Xenopus laevis atrip (Atrip protein)

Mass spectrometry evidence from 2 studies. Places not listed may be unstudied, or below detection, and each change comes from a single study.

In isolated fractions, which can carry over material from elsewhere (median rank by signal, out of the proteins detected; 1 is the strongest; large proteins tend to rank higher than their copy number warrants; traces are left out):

* egg extract, chromatin; #230 of 1100 (2 studies, 200 to 250)

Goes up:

* UV-C irradiated DNA vs untreated DNA [sperm chromatin re-isolated from Xenopus laevis egg extract]: 2.4-fold (n=4)
* UV-C (2000 J/m2) treated vs untreated sperm chromatin, both in mock-depleted extract [chromatin-bound proteins from sperm chromatin incubated in Xenopus laevis egg extract]: 4.2-fold (n=4)